**Rattus norvegicus St3gal1, CMP-N-acetylneuraminate-beta-galactosamide-alpha-2,3-sialyltransferase 1**

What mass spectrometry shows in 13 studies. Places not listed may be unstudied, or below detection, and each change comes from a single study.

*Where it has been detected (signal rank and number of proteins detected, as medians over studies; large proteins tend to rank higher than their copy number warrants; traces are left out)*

INS-1E cells  no. 2200 of 10000 (1 study)
submandibular gland  no. 1900 of 4700 (1 study)
glomerulus  no. 2700 of 6200 (1 study)
INS-1 cells  no. 2800 of 5000 (1 study)
liver  no. 3100 of 5300 (2 studies, 1900 to 4200)
primitive heart tube  no. 4700 of 7100 (1 study)

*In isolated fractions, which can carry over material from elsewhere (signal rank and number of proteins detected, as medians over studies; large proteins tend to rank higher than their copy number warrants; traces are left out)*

INS-1E cells, membranes  no. 1000 of 9300 (1 study)
INS-1E cells, nucleus  no. 1800 of 9300 (1 study)
liver, microsomes  no. 1600 of 5400 (1 study)

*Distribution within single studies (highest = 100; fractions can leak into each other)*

fractions of INS-1E cells: membranes 100, nucleus 61, whole 40, cytoplasm 2

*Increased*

lung tissue of rats | 24 h after oleic acid vs before treatment | 1.6× (n=3)

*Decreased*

colonic epithelial cells isolated from male Wistar Munich rats | bile acid diet (1% w/w, 10 days) vs control diet | 1.4× (n=5)
rat INS-1E insulinoma cells | thapsigargin 200 nM (24 h) vs untreated | 1.4× (n=2)
membrane-enriched fraction of rat L6 myoblast cell line differentiated into myotubes | 7-day myotubes vs undifferentiated myoblasts | 1.5× (n=3)

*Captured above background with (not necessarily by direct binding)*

streptavidin pull-downs of pacSph-labelled sphingolipid-protein complexes from Sgpl1-knockout rat Ins1E cells | UV crosslinking vs no UV, after pacSph labelling | 9.2× (n=4, technical repeats)

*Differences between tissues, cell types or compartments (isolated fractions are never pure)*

Rattus norvegicus INS-1E cells | cytoplasm vs total lysate | 27× lower (n=3)
Rattus norvegicus INS-1E cells | membrane fraction vs total lysate | 2× higher (n=3)
Rattus norvegicus | tubules vs glomeruli, after ex vivo perifusion | 26× lower (n=3)